LOC103640891 Photosystem I reaction center subunit N in Zea mays

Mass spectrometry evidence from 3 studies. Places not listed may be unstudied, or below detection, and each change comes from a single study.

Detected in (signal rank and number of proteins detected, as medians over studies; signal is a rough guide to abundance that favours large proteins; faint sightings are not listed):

leaf  #500 of 1700 (1 study)

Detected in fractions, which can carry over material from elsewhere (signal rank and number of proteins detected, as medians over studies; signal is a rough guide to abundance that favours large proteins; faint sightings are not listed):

leaf, depleted of abundant proteins  #43 of 2100 (1 study)

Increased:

SLB-resistant line L66 vs susceptible line L51, 4 days after B. maydis inoculation, in leaves of popcorn (Zea mays) inbred plants at V4 stage inoculated with Bipolaris maydis: 15x (n=3)

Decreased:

water stress vs well-watered, in leaves of drought-sensitive popcorn inbred line L61 (Zea mays var. everta): 15x (n=3)
drought (10 days) vs well-watered, in inbred B73, in RuBisCO-depleted leaf extracts of maize inbred B73: 1.7x (n=3)